# CRP – Pentaxin in Bos taurus

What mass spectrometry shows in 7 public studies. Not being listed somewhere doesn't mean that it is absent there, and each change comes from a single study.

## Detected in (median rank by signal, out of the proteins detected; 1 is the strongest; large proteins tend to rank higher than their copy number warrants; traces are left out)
• blood plasma  #120 of 220 (2 studies, 83 to 160)
• corpus luteum  #780 of 1700 (1 study)
• myoblasts  #2000 of 4800 (1 study)
• kidney  #2300 of 5200 (1 study)

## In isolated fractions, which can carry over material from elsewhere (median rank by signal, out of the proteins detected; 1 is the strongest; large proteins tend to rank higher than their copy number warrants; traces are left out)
• ovarian medulla, decellularized extracellular matrix  #250 of 2200 (1 study)
• ovarian cortex, decellularized extracellular matrix  #380 of 1900 (1 study)
• oviduct, decellularized extracellular matrix  #530 of 2500 (1 study)
• uterine fluid, extracellular vesicles  #620 of 2100 (1 study)

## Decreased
• estrous cycle day 8-12 vs day 5-7, in corpus luteum of German Fleckvieh dairy cows: quantified only in Day 5-7 (n=8)